# COQ5 – 2-methoxy-6-polyprenyl-1,4-benzoquinol methylase, mitochondrial in Bos taurus [Q0P5A2]

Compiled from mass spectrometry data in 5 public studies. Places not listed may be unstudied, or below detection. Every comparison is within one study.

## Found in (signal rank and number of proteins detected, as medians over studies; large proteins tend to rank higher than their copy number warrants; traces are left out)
myoblasts [rank 680 of 4800 (1 study)]
kidney [rank 2300 of 5200 (1 study)]
rumen epithelium [rank 2000 of 3000 (1 study)]
granulosa cells [rank 2900 of 4100 (1 study)]

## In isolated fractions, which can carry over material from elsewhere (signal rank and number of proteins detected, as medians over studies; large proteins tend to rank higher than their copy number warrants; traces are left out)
heart, mitochondria [rank 250 of 3500 (1 study)]